## Arabidopsis thaliana At2g43180 (Phosphoenolpyruvate carboxylase family protein)

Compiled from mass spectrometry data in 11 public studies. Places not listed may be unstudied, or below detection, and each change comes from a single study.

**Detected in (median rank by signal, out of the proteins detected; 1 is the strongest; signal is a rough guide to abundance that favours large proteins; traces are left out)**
leaf | #1400 of 2800 (3 studies, 920 to 1900)
shoot | #2400 of 6000 (3 studies, 1600 to 3900)
seed | #2900 of 7800 (1 study)
whole plant | #3500 of 5500 (2 studies, 3000 to 4000)

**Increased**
seeds of Arabidopsis thaliana accession Cvi-0 | imbibed (48 h) vs after-ripened seeds, monosomal fraction | 1.8× (n=3)
seeds of Arabidopsis thaliana accession Cvi-0 vs seeds of Arabidopsis thaliana accession Col-0 | Cvi-0 vs Col-0, imbibed seeds, monosomal fraction | 2.7× (n=3)
seeds of Arabidopsis thaliana accession Cvi-0 vs seeds of Arabidopsis thaliana accession Col-0 | Cvi-0 vs Col-0, imbibed seeds, polysomal fraction | 3.2× (n=3)
whole seedlings of Arabidopsis thaliana Col-0 grown 3 days in the dark | 96 h white light vs 0 h (etiolated) | 15× (n=3)

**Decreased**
shoots of 14-day-old Arabidopsis thaliana seedlings grown on MS Gelzan plates | proUBQ10::sfGFP-MfnG (OMY-producing) vs wild type | 1.5× (n=3)